# SCO6752 Integral membrane transferase in Streptomyces coelicolor

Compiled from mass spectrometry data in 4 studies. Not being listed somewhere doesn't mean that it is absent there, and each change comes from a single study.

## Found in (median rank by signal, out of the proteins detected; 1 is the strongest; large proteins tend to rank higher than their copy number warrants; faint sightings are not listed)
- cultured cells	no. 960 of 1600 (3 studies, 790 to 1100)

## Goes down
- strain 2H1I vs wild type — Streptomyces coelicolor colonies grown on SFM agar — 3-fold (n=3)
- strain 9H1A vs wild type — Streptomyces coelicolor colonies grown on SFM agar — 2.7-fold (n=3)
- atrA overexpression vs empty vector, both in scbA deletion strain, 27 h — Streptomyces coelicolor A3(2) scbA deletion strains grown on solid 79NG medium — 1.8-fold (n=3)